## CDV3 (CDV3 homolog), Equus caballus

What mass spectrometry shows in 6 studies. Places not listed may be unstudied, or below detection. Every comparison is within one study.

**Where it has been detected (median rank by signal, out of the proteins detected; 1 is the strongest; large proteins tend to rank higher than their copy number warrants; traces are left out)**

* myofibroblasts: rank 530 of 3200 (1 study)
* endometrium: rank 970 of 2000 (1 study)
* left ventricle: rank 1300 of 3600 (2 studies, 1000 to 1600)
* left atrium: rank 1300 of 3100 (3 studies, 150 to 1900)
* right atrium: rank 1500 of 3900 (2 studies, 1200 to 1900)
* right ventricle: rank 1800 of 4600 (1 study)
* deep digital flexor tendon: rank 2600 of 3900 (1 study)
* superficial digital flexor tendon: rank 2900 of 4600 (1 study)